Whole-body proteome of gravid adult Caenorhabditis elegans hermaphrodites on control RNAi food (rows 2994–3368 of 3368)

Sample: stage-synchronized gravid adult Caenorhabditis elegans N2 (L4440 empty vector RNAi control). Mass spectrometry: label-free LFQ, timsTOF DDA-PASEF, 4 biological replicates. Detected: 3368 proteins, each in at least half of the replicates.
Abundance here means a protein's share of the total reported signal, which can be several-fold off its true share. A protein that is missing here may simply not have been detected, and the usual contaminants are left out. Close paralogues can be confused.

rank	gene name	protein id	description	amount (ppm)	seen in
2994	WBGene00003081	ZK593.7		28	2/4
2995	bet-1	Q95Y80	Bromodomain-containing protein bet-1	27	4/4
2996	WBGene00017971	F32A5.8		27	2/4
2997	cps-6	Q95NM6	Endonuclease G, mitochondrial	27	4/4
2998	WBGene00018482	F45F2.10		27	3/4
2999	WBGene00000224	F26D10.9a		27	3/4
3000	WBGene00018238	F40F4.7		27	3/4
3001	WBGene00008119	C46F11.4		27	3/4
3002	yhjJ	ACT41021	predicted zinc-dependent peptidase	27	2/4
3003	znf-593	Q9U239	Zinc finger protein 593 homolog	27	2/4
3004	skat-1	P34479	Probable amino acid transporter skat-1	27	2/4
3005	WBGene00009563	F39H2.3		27	2/4
3006	T09B9.4	Q09350	Uncharacterized protein T09B9.4	27	2/4
3007	WBGene00022087	Y69A2AR.16a		27	2/4
3008	C44B7.11	Q18600	Putative endoplasmic reticulum metallopeptidase 1-B	27	3/4
3009	WBGene00020765	T24C12.3		27	2/4
3010	WBGene00009706	F44G3.2		27	3/4
3011	ygiD	ACT40560	predicted dioxygenase	27	3/4
3012	WBGene00018625	F49D11.1		27	3/4
3013	narZ	ACT39098	nitrate reductase 2 (NRZ), alpha subunit	27	4/4
3014	guaC	ACT37797	guanosine 5-monophosphate oxidoreductase	27	2/4
3015	prc	ACT39462	carboxy-terminal protease for penicillin-binding protein 3	27	4/4
3016	WBGene00000519	Y47D3A.4		27	2/4
3017	mep-1	Q21502	MOG interacting and ectopic P-granules protein 1	27	4/4
3018	yccW	ACT38653	predicted methyltransferase	26	2/4
3019	F46B6.12	Q9BI88	UPF0587 protein F46B6.12	26	3/4
3020	WBGene00014206	ZK1058.6		26	3/4
3021	bre-1	Q18801	GDP-mannose 4,6 dehydratase 1	26	2/4
3022	asd	ACT40932	aspartate-semialdehyde dehydrogenase	26	2/4
3023	WBGene00015464	C05C8.7		26	4/4
3024	ule-4	O62053	UPF0375 protein ule-4	26	2/4
3025	yjgQ	ACT41761	conserved inner membrane protein	26	3/4
3026	WBGene00020389	T10B5.3a		26	2/4
3027	WBGene00019353	K03B4.1		26	2/4
3028	cysE	ACT41109	serine acetyltransferase	26	3/4
3029	pitA	ACT40988	phosphate transporter, low-affinity	26	2/4
3030	WBGene00003097	C17G10.5		26	2/4
3031	WBGene00013532	Y73F8A.27		26	2/4
3032	WBGene00020284	T06A10.1a		26	4/4
3033	R05D3.9/R05D3.10	P34542	Uncharacterized protein R05D3.9	26	2/4
3034	dsbC	ACT40377	protein disulfide isomerase II	26	2/4
3035	prkB	ACT40855	predicted phosphoribulokinase	26	2/4
3036	WBGene00021327	Y34D9A.1		26	2/4
3037	WBGene00016860	C50H11.15	Cytochrome P450 family	26	3/4
3038	spr-5	Q9XWP6	Lysine-specific histone demethylase 1	26	4/4
3039	WBGene00012343	W08E3.2		25	2/4
3040	WBGene00021395	Y38C1AA.3b		25	4/4
3041	R107.2	P32740	ATP-dependent (S)-NAD(P)H-hydrate dehydratase	25	4/4
3042	yjfR	ACT41693	predicted L-ascorbate 6-phosphate lactonase	25	2/4
3043	WBGene00011885	T21B10.3		25	2/4
3044	WBGene00017064	D2092.2		25	2/4
3045	WBGene00022776	ZK616.6a	ER membrane protein complex subunit 4	25	4/4
3046	WBGene00019666	K12B6.1	Piwi-like protein	25	4/4
3047	WBGene00007055	F41E6.6		25	2/4
3048	WBGene00011311	T01B7.5a		25	4/4
3049	WBGene00013557	Y75B8A.24		25	4/4
3050	moeA	ACT38476	molybdopterin biosynthesis protein	25	2/4
3051	mrpl-49	Q21939	Large ribosomal subunit protein mL49	25	2/4
3052	mec-7	P12456	Tubulin beta-1 chain	25	2/4
3053	gad-1	O16519	Gastrulation defective protein 1	25	4/4
3054	plk-2	Q9N2L7	Serine/threonine-protein kinase plk-2	25	3/4
3055	prfC	ACT41874	peptide chain release factor 3	25	3/4
3056	WBGene00011859	T20D3.6a		25	2/4
3057	nadR	ACT41890	nicotinamide-nucleotide adenylyltransferase	25	2/4
3058	mec-17	O45100	Alpha-tubulin N-acetyltransferase 1	25	3/4
3059	WBGene00010231	F58B3.4		25	2/4
3060	WBGene00185078	F40G9.17		25	2/4
3061	WBGene00006470	F40F9.2		24	4/4
3062	WBGene00001320	ZK809.4a		24	2/4
3063	WBGene00010325	F59C6.4		24	3/4
3064	WBGene00008547	F07A11.4a	Ubiquitin carboxyl-terminal hydrolase	24	3/4
3065	WBGene00013004	Y48E1B.5		24	2/4
3066	WBGene00004808	F46A9.4		24	2/4
3067	WBGene00015811	C16A3.6	Protein MAK16 homolog	24	2/4
3068	aroH	ACT39336	3-deoxy-D-arabino-heptulosonate-7-phosphate synthase, tryptophan re	24	2/4
3069	WBGene00011802	T16G1.9		24	2/4
3070	gloB	ACT37898	predicted hydroxyacylglutathione hydrolase	24	2/4
3071	WBGene00015173	B0412.3a		24	2/4
3072	nudC	ACT41510	NADH pyrophosphatase	24	2/4
3073	WBGene00001006	C25F6.2a	Disks large homolog 1	24	4/4
3074	WBGene00001352	H38K22.1		24	3/4
3075	nadC	ACT37801	nicotinate-nucleotide pyrophosphorylase	24	2/4
3076	mrps-5	Q93425	Small ribosomal subunit protein uS5m	24	2/4
3077	ushA	ACT38121	UDP-sugar hydrolase	23	2/4
3078	WBGene00016015	C23G10.8		23	2/4
3079	WBGene00017161	F01F1.4		23	2/4
3080	mog-5	Q09530	Probable pre-mRNA-splicing factor ATP-dependent RNA helicase mog-5	23	2/4
3081	WBGene00003825	B0286.4c		23	2/4
3082	WBGene00022360	Y92H12A.4a		23	2/4
3083	mrp	ACT39700	antiporter inner membrane protein	23	2/4
3084	png-1	Q9TW67	Peptide-N(4)-(N-acetyl-beta-glucosaminyl)asparagine amidase	23	2/4
3085	WBGene00019473	K07C6.5	Cytochrome P450 family	23	3/4
3086	sup-17	G5EFD9	Disintegrin and metalloproteinase domain-containing protein 10 homolog	23	4/4
3087	gshA	ACT40196	glutamate-cysteine ligase	23	2/4
3088	WBGene00010644	K07G5.5		23	3/4
3089	WBGene00012930	Y47D3A.17e	Oxysterol-binding protein	23	2/4
3090	WBGene00016057	C24D10.6		23	2/4
3091	trmE	ACT41230	tRNA modification GTPase	23	2/4
3092	WBGene00015684	C10G8.8b		23	3/4
3093	mig-14	Q7YWX7	Protein wntless homolog	23	2/4
3094	ptsP	ACT40329	fused PTS enzyme: PEP-protein phosphotransferase (enzyme I)/GAF do	23	3/4
3095	WBGene00000010	Y53H1C.1a		23	4/4
3096	vps-33.1	P34260	Vacuolar protein sorting-associated protein 33A	23	2/4
3097	unc-37	O02482	Transcription factor unc-37	23	3/4
3098	WBGene00007196	B0513.4a		23	2/4
3099	WBGene00008934	F18C12.3		23	4/4
3100	amn	ACT39554	AMP nucleosidase	23	4/4
3101	WBGene00018744	F53B3.6		23	2/4
3102	WBGene00011374	T02D1.8		22	2/4
3103	WBGene00000136	C05E11.5	Ammonium transporter	22	2/4
3104	WBGene00022021	Y61A9LA.10		22	3/4
3105	ZC412.3	Q23307	Uncharacterized protein ZC412.3	22	2/4
3106	WBGene00012866	Y45F10A.3a		22	3/4
3107	dadX	ACT38844	alanine racemase	22	2/4
3108	rfp-1	P34537	E3 ubiquitin-protein ligase bre-1	22	2/4
3109	WBGene00010397	H13N06.4a		22	4/4
3110	yfiF	ACT40128	predicted methyltransferase	22	2/4
3111	WBGene00009877	F49C12.7c		22	2/4
3112	fut-3	G5EFP5	Alpha-(1,3)-fucosyltransferase fut-3	22	2/4
3113	chk-1	Q9N3Z3	Serine/threonine-protein kinase chk-1	22	4/4
3114	WBGene00010605	K06G5.1b		22	2/4
3115	WBGene00001235	Y41C4A.10		21	2/4
3116	WBGene00007545	C13B4.1a		21	4/4
3117	yccX	ACT38654	predicted acylphosphatase	21	2/4
3118	WBGene00016088	C25B8.4b		21	2/4
3119	fre	ACT41373	NAD(P)H-flavin reductase	21	2/4
3120	mrpl-18	P34378	Large ribosomal subunit protein uL18m	21	3/4
3121	mec-12	P91910	Tubulin alpha-3 chain	21	2/4
3122	nemp-1	Q19293	Nuclear envelope integral membrane protein	21	2/4
3123	WBGene00018758	F53E10.1		21	3/4
3124	sid-3	Q10925	Tyrosine-protein kinase sid-3	21	3/4
3125	WBGene00017169	F01F1.15		21	2/4
3126	WBGene00020779	T24G10.2		21	2/4
3127	WBGene00007825	C30H6.8		21	4/4
3128	WBGene00009595	F40F12.7		21	3/4
3129	riok-1	O44959	Serine/threonine-protein kinase RIO1	21	2/4
3130	WBGene00010044	F54C9.9		21	2/4
3131	WBGene00021514	Y41D4B.11a		21	2/4
3132	yjeF	ACT41668	predicted carbohydrate kinase	21	2/4
3133	ltaE	ACT38557	L-allo-threonine aldolase, PLP-dependent	21	2/4
3134	WBGene00011850	T20B3.1		21	2/4
3135	WBGene00011526	T06D8.5		20	4/4
3136	WBGene00004682	C34E11.1		20	2/4
3137	WBGene00018864	F55A12.5		20	2/4
3138	npp-24	Q09372	Protein npp-24	20	2/4
3139	WBGene00007516	C11E4.1	Glutathione peroxidase	20	2/4
3140	nsun-5	Q9NAA7	26S rRNA (cytosine-C(5))-methyltransferase nsun-5	20	2/4
3141	kup-1	P34705	Protein kup-1	20	2/4
3142	WBGene00018328	F42A6.6d		20	2/4
3143	B0361.3	Q7JPQ6	Uncharacterized protein B0361.3	20	3/4
3144	argI	ACT41753	ornithine carbamoyltransferase 1	20	2/4
3145	WBGene00008194	C49C3.4a		20	4/4
3146	WBGene00017771	F25B4.8b		20	2/4
3147	WBGene00007554	C13G3.3a	Serine\/threonine protein phosphatase 2A regulatory subunit	20	2/4
3148	WBGene00000716	T15B7.3		20	2/4
3149	wzzE	ACT41301	Entobacterial Common Antigen (ECA) polysaccharide chain length modu	20	2/4
3150	WBGene00009624	F41E7.8		19	2/4
3151	yhbW	ACT40676	predicted enzyme	19	2/4
3152	dksA	ACT37837	DNA-binding transcriptional regulator of rRNA transcription, DnaK su	19	2/4
3153	WBGene00008362	D1046.1e		19	2/4
3154	WBGene00015449	C04F5.7	Putative UDP-glucuronosyltransferase ugt-63	19	3/4
3155	WBGene00018897	F55F8.9b		19	2/4
3156	henn-1	P34283	Small RNA 2'-O-methyltransferase	19	2/4
3157	WBGene00022173	Y71H2AM.8		19	2/4
3158	pyrD	ACT38631	dihydroorotate dehydrogenase	19	2/4
3159	C31H2.4	Q18347	Putative protein C31H2.4	19	2/4
3160	F13B12.1	Q19375	IWS1-like protein	19	2/4
3161	trpA	ACT38911	tryptophan synthase subunit alpha	19	2/4
3162	clk-1	P48376	NADPH-dependent 3-demethoxyubiquinone 3-hydroxylase, mitochondrial	19	2/4
3163	lysU	ACT41634	lysine tRNA synthetase, inducible	19	2/4
3164	cgp-1	Q18905	GTP-binding protein cgp-1	19	2/4
3165	WBGene00077643	DC2.8a		19	2/4
3166	WBGene00003566	Y113G7A.4b		19	2/4
3167	ybhB	ACT38422	predicted kinase inhibitor	18	2/4
3168	astA	ACT39378	arginine succinyltransferase	18	2/4
3169	rbg-2	Q22670	Rab3 GTPase-activating protein regulatory subunit	18	2/4
3170	ani-1	Q9XTT4	Anillin-like protein 1	18	2/4
3171	hmp-2	O44326	Beta-catenin-like protein hmp-2	18	3/4
3172	WBGene00010232	F58B3.6		18	2/4
3173	WBGene00016586	C42C1.8		18	2/4
3174	ggtb-1	P41992	Probable geranylgeranyl transferase type-2 subunit beta	18	2/4
3175	WBGene00019766	M4.1a		18	2/4
3176	fumA	ACT39245	fumarate hydratase (fumarase A), aerobic Class I	18	3/4
3177	rfbB	ACT39605	dTDP-glucose 4,6 dehydratase, NAD(P)-binding	18	2/4
3178	smc-5	Q18237	Structural maintenance of chromosomes protein 5	18	2/4
3179	WBGene00011222	R10H10.3		18	2/4
3180	mreC	ACT40758	cell wall structural complex MreBCD transmembrane component MreC	18	2/4
3181	ycbX	ACT38633	predicted 2Fe-2S cluster-containing protein	18	2/4
3182	seqA	ACT38327	regulatory protein for replication initiation	17	2/4
3183	syp-4	Q9N5K3	Synaptonemal complex protein 4	17	2/4
3184	WBGene00013345	Y59A8B.8		17	2/4
3185	WBGene00008629	F09F3.9		17	2/4
3186	T13F2.2	Q94045	Putative RNA polymerase II transcriptional coactivator	17	2/4
3187	WBGene00006410	ZK470.5a		17	2/4
3188	WBGene00022378	Y94H6A.5a	ATP-dependent RNA helicase	17	2/4
3189	spcs-1	O44953	Signal peptidase complex subunit 1	17	2/4
3190	eppl-1	P91408	Ethanolamine-phosphate phospho-lyase homolog 1	17	2/4
3191	prpD	ACT37979	2-methylcitrate dehydratase	17	4/4
3192	sufD	ACT39314	component of SufBCD complex	17	2/4
3193	WBGene00012351	W09C5.1		17	2/4
3194	WBGene00021425	Y38F2AR.7		17	2/4
3195	pgp-3	P34713	Multidrug resistance protein pgp-3	17	2/4
3196	ppfr-1	G5ECH5	Serine/threonine-protein phosphatase 4 regulatory subunit 1	17	2/4
3197	WBGene00019725	M02B7.4a		17	2/4
3198	murD	ACT37782	UDP-N-acetylmuramoyl-L-alanyl-D-glutamatesynthetase	17	2/4
3199	WBGene00013676	Y105E8A.17a		17	2/4
3200	WBGene00013378	Y62E10A.10	ER membrane protein complex subunit 3	16	2/4
3201	rrp-1	Q18674	Ribosomal RNA processing protein 1 homolog	16	2/4
3202	WBGene00004063	ZK256.1b	Calcium-transporting ATPase	16	2/4
3203	tdp-1	D0VWM8	Tar DNA-binding protein homolog 1	16	2/4
3204	WBGene00021702	Y48G9A.9a	Tyrosine-protein phosphatase	16	2/4
3205	F13H10.3	Q19425	Sodium-coupled neutral amino acid transporter 9 homolog	16	2/4
3206	yjeQ	ACT41665	ribosome-associated GTPase	16	2/4
3207	hyl-2	Q7Z139	Ceramide synthase hyl-2	16	2/4
3208	ZC262.2	P34594	Uncharacterized protein ZC262.2	16	2/4
3209	WBGene00020498	T14B4.1		16	3/4
3210	WBGene00011055	R06B9.4		16	2/4
3211	WBGene00022373	Y92H12BR.8		16	2/4
3212	proB	ACT37930	gamma-glutamyl kinase	16	2/4
3213	msbA	ACT38600	fused lipid transporter subunits of ABC superfamily: membrane compone	16	2/4
3214	aspA	ACT41643	aspartate ammonia-lyase	16	2/4
3215	yheS	ACT40852	fused predicted transporter subunits of ABC superfamily: ATP-bindin	16	2/4
3216	ygiM	ACT40574	predicted signal transduction protein (SH3 domain)	16	2/4
3217	ddp-1	Q9N408	Mitochondrial import inner membrane translocase subunit Tim8	16	2/4
3218	ger-1	G5EER4	GDP-L-fucose synthase	15	2/4
3219	WBGene00001838	Y51H1A.5	Histone deacetylase	15	2/4
3220	WBGene00021815	Y53G8AR.8		15	2/4
3221	eif-2Bgamma	P80361	Translation initiation factor eIF2B subunit gamma	15	2/4
3222	WBGene00008670	F11A3.2b		15	2/4
3223	glmU	ACT41254	bifunctional N-acetylglucosamine-1-phosphate uridyltransferase/glu	15	2/4
3224	WBGene00021644	Y47G6A.18		15	2/4
3225	let-413	O61967	Protein Scribble homolog let-413	15	2/4
3226	gld-3	Q95ZK7	Defective in germ line development protein 3	15	2/4
3227	WBGene00017797	F25G6.2		15	2/4
3228	WBGene00016330	C32E12.4		15	2/4
3229	WBGene00021715	Y49F6B.2		15	2/4
3230	gdhA	ACT39391	glutamate dehydrogenase	15	3/4
3231	WBGene00022830	ZK973.1		15	2/4
3232	WBGene00018305	F41G3.14		15	2/4
3233	ribD	ACT38052	fused diaminohydroxyphosphoribosylaminopyrimidine deaminase and 5-ami	15	2/4
3234	WBGene00020209	T04C9.1a		15	2/4
3235	hdhA	ACT39252	7-alpha-hydroxysteroid dehydrogenase	15	2/4
3236	WBGene00007225	C01G6.3		15	2/4
3237	yrbH	ACT40711	D-arabinose 5-phosphate isomerase	14	2/4
3238	Y105C5B.9	Q9NAM7	Phytanoyl-CoA dioxygenase domain-containing protein 1 homolog	14	2/4
3239	murF	ACT37780	UDP-N-acetylmuramoyl-tripeptide:D-alanyl-D-alanine ligase	14	2/4
3240	gld-2	O17087	Poly(A) RNA polymerase gld-2	14	2/4
3241	WBGene00020091	R119.7a		14	2/4
3242	WBGene00019647	K11D12.7		14	2/4
3243	WBGene00019957	R08E3.1b		14	2/4
3244	tra-3	Q22036	Calpain-5	14	2/4
3245	nemA	ACT39284	N-ethylmaleimide reductase, FMN-linked	14	2/4
3246	WBGene00016264	C30F12.5a		14	2/4
3247	trm-1	Q23270	tRNA (guanine(26)-N(2))-dimethyltransferase	14	2/4
3248	hisJ	ACT39890	histidine/lysine/arginine/ornithine transporter subunit	14	2/4
3249	ytfE	ACT41715	predicted regulator of cell morphogenesis and cell wall metabolism	14	2/4
3250	fahd-1	P34673	Oxaloacetate tautomerase fahd-1, mitochondrial	13	2/4
3251	aceK	ACT41525	bifunctional isocitrate dehydrogenase kinase/phosphatase protein	13	2/4
3252	WBGene00009289	F31D4.1		13	2/4
3253	WBGene00020693	T22E7.1b		13	2/4
3254	ugpQ	ACT40945	cytoplasmic glycerophosphodiester phosphodiesterase	13	2/4
3255	WBGene00011102	R07E3.1b		13	2/4
3256	cul-4	Q17392	Cullin-4	13	2/4
3257	pckA	ACT40903	phosphoenolpyruvate carboxykinase	13	3/4
3258	ppiC	ACT41292	peptidyl-prolyl cis-trans isomerase C (rotamase C)	13	2/4
3259	unc-98	Q19203	Zinc finger protein unc-98	13	2/4
3260	zipA	ACT39967	cell division protein ZipA	13	2/4
3261	pbo-4	G5EBK1	Na(+)/H(+) exchanger protein 7	13	2/4
3262	yhjW	ACT41041	predicted metal dependent hydrolase	13	2/4
3263	mfap-1	Q93712	Microfibrillar-associated protein 1	13	2/4
3264	clpf-1	P52874	Protein clpf-1	13	2/4
3265	WBGene00007650	C17G1.3a	UDP-glucuronosyltransferase	13	2/4
3266	cyn-11	P52018	Peptidyl-prolyl cis-trans isomerase 11	13	2/4
3267	met-2	P34544	Histone-lysine N-methyltransferase met-2	13	2/4
3268	WBGene00011747	T13F2.7		13	2/4
3269	WBGene00016374	C33H5.7		13	2/4
3270	WBGene00008652	F10D11.6a		13	2/4
3271	ver-3	Q21038	Tyrosine-protein kinase receptor ver-3	13	2/4
3272	scc-2	Q95XZ5	Nipped-B-like protein scc-2	12	3/4
3273	rnb	ACT38938	exoribonuclease II	12	3/4
3274	pir-1	Q22707	RNA/RNP complex-1-interacting phosphatase homolog	12	2/4
3275	WBGene00011696	T10G3.5b		12	2/4
3276	T28D9.4	Q10023	Uncharacterized protein T28D9.4	12	2/4
3277	WBGene00044811	F12E12.11		12	2/4
3278	rsl-24D1	Q17606	Probable ribosome biogenesis protein RLP24	12	2/4
3279	artP	ACT38551	arginine transporter subunit	12	2/4
3280	wapl-1	H2L0H5	Wings apart-like protein homolog 1	12	2/4
3281	WBGene00005019	D2096.4b		12	2/4
3282	nusB	ACT38054	transcription antitermination protein NusB	12	2/4
3283	rig-3	Q18806	Neuronal immunoglobulin domain-containing protein rig-3	12	2/4
3284	WBGene00008528	F02E9.1		12	2/4
3285	K11H12.1	P91375	Putative bolA-like protein K11H12.1	12	2/4
3286	WBGene00018533	F47B7.2a	Sulfhydryl oxidase	12	2/4
3287	uup	ACT38635	fused predicted transporter subunits of ABC superfamily: ATP-binding	12	2/4
3288	rhlE	ACT38446	RNA helicase	12	2/4
3289	rpb-11	Q9XVH6	Probable DNA-directed RNA polymerase II subunit RPB11	12	2/4
3290	WBGene00018184	F38E9.1		12	2/4
3291	WBGene00000022	Y39D8C.1		12	2/4
3292	WBGene00009636	F42F12.4	1,2-dihydroxy-3-keto-5-methylthiopentene dioxygenase	11	2/4
3293	sqt-1	P12114	Cuticle collagen sqt-1	11	2/4
3294	ced-7	P34358	ABC transporter ced-7	11	2/4
3295	WBGene00005655	K11D12.3a	7TM GPCR, serpentine receptor class r (Str)	11	2/4
3296	WBGene00019711	M01E11.2		11	4/4
3297	WBGene00010336	F59F4.1	Acyl-coenzyme A oxidase	11	2/4
3298	yeiE	ACT39743	predicted DNA-binding transcriptional regulator	11	2/4
3299	T16G12.1	Q22531	Putative aminopeptidase-2	11	2/4
3300	WBGene00012719	Y39E4B.10		11	2/4
3301	swsn-7	Q09441	SWI/SNF chromatin remodeling complex subunit swsn-7	11	2/4
3302	tynA	ACT39032	tyramine oxidase, copper-requiring	11	2/4
3303	ahpF	ACT38260	alkyl hydroperoxide reductase, F52a subunit, FAD/NAD(P)-binding	11	3/4
3304	WBGene00021057	W06B4.2		11	2/4
3305	ham-3	Q09646	SWI/SNF chromatin-remodeling accessory subunit 1	11	2/4
3306	mtm-3	Q22712	Phosphatidylinositol-3,5-bisphosphate 3-phosphatase MTMR3	11	2/4
3307	mex-6	Q09436	Zinc finger protein mex-6	10	2/4
3308	WBGene00017280	F09D1.1		10	2/4
3309	WBGene00002717	C01G8.9a		10	2/4
3310	mon-2	Q19338	Monensin-resistant homolog 2	10	2/4
3311	aroE	ACT40781	dehydroshikimate reductase, NAD(P)-binding	10	2/4
3312	WBGene00020938	W02D7.2		10	2/4
3313	mog-4	O45244	Probable pre-mRNA-splicing factor ATP-dependent RNA helicase mog-4	9.9	2/4
3314	WBGene00001582	K02A11.1a		9.9	2/4
3315	WBGene00021709	Y49C4A.8a	Putative UDP-glucuronosyltransferase ugt-29	9.6	2/4
3316	copA	ACT38125	copper transporter	9.6	2/4
3317	mfn-1	Q23125	Mitoferrin	9.6	2/4
3318	WBGene00015767	C14C11.3		9.5	2/4
3319	WBGene00022268	Y73E7A.1a		9.5	2/4
3320	WBGene00021748	Y50D4C.3a		9.4	2/4
3321	cogc-6	Q21270	Conserved oligomeric Golgi complex subunit 6	9.4	2/4
3322	sohB	ACT38924	predicted inner membrane peptidase	9.3	2/4
3323	ergo-1	O61931	Piwi-like protein ergo-1	9.3	2/4
3324	WBGene00013392	Y62H9A.4		9.3	2/4
3325	WBGene00009243	F29C6.1a		9.3	2/4
3326	WBGene00018467	F45E1.7a		9.2	2/4
3327	WBGene00013906	ZC455.6a	UDP-glucuronosyltransferase	9.1	2/4
3328	WBGene00009460	F36A2.13		9.1	2/4
3329	WBGene00018217	F40A3.2		9	2/4
3330	WBGene00008515	F02C12.1		9	2/4
3331	WBGene00019836	R02F2.7		9	2/4
3332	WBGene00010703	K09A9.6a		8.9	2/4
3333	WBGene00004337	C54G10.2a	Replication factor C subunit 1	8.9	2/4
3334	ZK688.5	P34675	Uncharacterized protein ZK688.5	8.9	2/4
3335	pig-1	U4PR86	Maternal embryonic leucine zipper kinase	8.7	2/4
3336	bud-31	P34313	Protein BUD31 homolog	8.6	2/4
3337	WBGene00020756	T24A6.20		8.5	2/4
3338	WBGene00022488	Y119D3B.11		8.4	2/4
3339	ycjX	ACT38973	conserved hypothetical protein with nucleoside triphosphate hydrola	8.4	2/4
3340	WBGene00016760	C49A9.6		8.1	2/4
3341	WBGene00016087	C25A11.2		8.1	2/4
3342	WBGene00017986	F32D1.7		8	2/4
3343	cdc-48.3	Q21222	ATPase family protein 2 homolog	8	2/4
3344	WBGene00023500	C11H1.9a		7.9	2/4
3345	gcp-2.1	P91406	Glutamate carboxypeptidase 2 homolog	7.9	2/4
3346	arr-1	P51485	Beta-arrestin arr-1	7.8	2/4
3347	gpcp-2	Q10003	Putative glycerophosphocholine phosphodiesterase GPCPD1 homolog 2	7.8	2/4
3348	WBGene00000892	Y17G7B.9	Peptidyl-prolyl cis-trans isomerase 16	7.8	2/4
3349	WBGene00016469	C36B7.6		7.7	2/4
3350	trpp-8	Q9BI63	Trafficking protein particle complex subunit 8	7.5	2/4
3351	crn-3	G5EBX6	Exosome complex component 10 homolog	7.5	2/4
3352	orn	ACT41666	oligoribonuclease	7.3	2/4
3353	soc-2	Q22875	Leucine-rich repeat protein soc-2	6.8	2/4
3354	parp-1	Q9N4H4	Poly [ADP-ribose] polymerase 1	6.8	2/4
3355	WBGene00008034	C39E9.11		6.7	2/4
3356	WBGene00019827	R02E12.2b		6.6	2/4
3357	WBGene00017768	F25B4.5		6.5	2/4
3358	aroA	ACT38594	3-phosphoshikimate 1-carboxyvinyltransferase	6.1	2/4
3359	WBGene00001335	F35A5.8b		6	2/4
3360	pos-1	G5EF15	RNA-binding protein pos-1	5.8	2/4
3361	ilvD	ACT41288	dihydroxy-acid dehydratase	5.7	2/4
3362	gcvP	ACT40387	glycine dehydrogenase	5.6	2/4
3363	WBGene00018609	F48E8.2		5.4	2/4
3364	mtl-2	P17512	Metallothionein-2	5.2	2/4
3365	WBGene00016794	C49H3.9		5	2/4
3366	ced-1	Q9XWD6	Cell death abnormality protein 1	4.9	2/4
3367	glh-3	O01836	ATP-dependent RNA helicase glh-3	4.8	2/4
3368	WBGene00022462	Y110A7A.15a		4.1	2/4